== 65-kDa microtubule-associated protein 1 (MAP65-1), Arabidopsis thaliana ==

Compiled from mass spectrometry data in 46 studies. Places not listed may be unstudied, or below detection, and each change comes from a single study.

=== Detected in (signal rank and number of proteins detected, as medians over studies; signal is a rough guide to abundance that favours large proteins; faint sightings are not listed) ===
  cell suspension culture  #700 of 4800 (1 study)
  embryo  #580 of 1900 (1 study)
  leaf trichomes  #460 of 940 (1 study)
  leaf epidermis (Arabidopsis thaliana with Fusarium graminearum)  #960 of 3600 (1 study)
  leaf epidermis  #1000 of 3700 (1 study)
  seedling  #1400 of 4500 (14 studies, middle half 1300 to 1700)
  rosette  #1100 of 2500 (3 studies, 510 to 1900)
  shoot  #1600 of 5200 (4 studies, 860 to 4000)
  cultured cells  #1400 of 3500 (3 studies, 1300 to 1500)
  leaf  #1400 of 3100 (8 studies, middle half 1100 to 1800)
  whole plant  #1900 of 4600 (5 studies, 520 to 2700)
  root  #2600 of 6600 (5 studies, 1900 to 4500)
  seed  #5300 of 7800 (1 study)

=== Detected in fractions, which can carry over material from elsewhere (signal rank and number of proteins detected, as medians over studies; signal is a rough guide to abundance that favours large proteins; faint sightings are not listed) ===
  cell suspension culture, soluble fraction  #1000 of 6000 (1 study)

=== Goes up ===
  YFP-AFP2 overexpression vs dwa1 dwa2 double mutant, both in dwa1 dwa2 background, in dry seeds of Arabidopsis thaliana: quantified only in YFP-AFP2 dwa1 dwa2 (n=3)
  pNHP1 line vs wild type, in leaves of 28-day-old Arabidopsis thaliana plants: 2.5-fold (n=3)
  pNHP2 line vs wild type, in leaves of 28-day-old Arabidopsis thaliana plants: 2.3-fold (n=3)
  72 h white light vs 0 h (etiolated), in whole seedlings of Arabidopsis thaliana Col-0 grown 3 days in the dark: 1.7-fold (n=3)
  96 h white light vs 0 h (etiolated), in whole seedlings of Arabidopsis thaliana Col-0 grown 3 days in the dark: 1.8-fold (n=3)

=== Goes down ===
  light-grown vs dark-grown, in Arabidopsis thaliana cell suspension cultures: 1.5-fold (n=4)
  nitrogen starvation vs control with nitrogen, in atg5 knockout, in Arabidopsis thaliana plants: 1.6-fold (n=4)
  nitrogen starvation vs control with nitrogen, in atg7 knockout, in Arabidopsis thaliana plants: 1.6-fold (n=4)
  carbon starvation vs control with carbon, in atg8 nine-gene mutant, in Arabidopsis thaliana plants: 1.9-fold (n=4)

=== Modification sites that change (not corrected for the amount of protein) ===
  K87 ubiquitination (K-ε-GG) (Q9FLP0): dexamethasone (10 µM, 6 h, VND7 induction) vs mock, in VND7-VP16-GR line, in 10-day-old Arabidopsis thaliana seedlings: quantified only in VND7 DEX (n=4)
  K95 ubiquitination (K-ε-GG) (Q9FLP0): dexamethasone (10 µM, 6 h, VND7 induction) vs mock, in VND7-VP16-GR line, in 10-day-old Arabidopsis thaliana seedlings: 2.2-fold higher (n=4)